## Metabolites identified in pyloric caeca of farmed Kyphosus hawaiiensis fed seaweed diets

Kyphosus hawaiiensis is a herbivorous Hawaiian sea chub whose gut microbes help it digest seaweed. Farmed fish were kept on a single-seaweed diet of either the brown alga Sargassum or the red alga Gracilaria, or on a mixture of the two, and contents and tissue of the pyloric caeca, pouches at the start of the intestine, were profiled by untargeted LC-MS/MS with spectral library matching. Fish from all three diets are combined here.

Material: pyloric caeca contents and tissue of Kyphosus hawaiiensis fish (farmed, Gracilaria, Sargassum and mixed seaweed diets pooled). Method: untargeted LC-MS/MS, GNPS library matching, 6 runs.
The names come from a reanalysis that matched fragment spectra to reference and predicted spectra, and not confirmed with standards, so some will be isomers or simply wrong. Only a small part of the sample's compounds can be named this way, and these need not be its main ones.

N6-Succinyladenosine: seen in 6 of 6 runs; Tryptophan: seen in 6 of 6 runs; Tyrosine: seen in 6 of 6 runs; Glycerophosphocholine: seen in 5 of 6 runs; Histidine: seen in 5 of 6 runs; Nicotinamide: seen in 4 of 6 runs; Phenylalanine: seen in 3 of 6 runs; Glu-Tyr: seen in 2 of 6 runs.

The identifications are dominated by aromatic amino acids (tryptophan, tyrosine, phenylalanine), histidine and the dipeptide Glu-Tyr, pointing to protein breakdown and uptake in the caeca. Glycerophosphocholine, nicotinamide and N6-succinyladenosine, a derivative of the purine-synthesis intermediate adenylosuccinate, are also named. Because three diets are pooled, diet-specific compounds may be diluted or missed.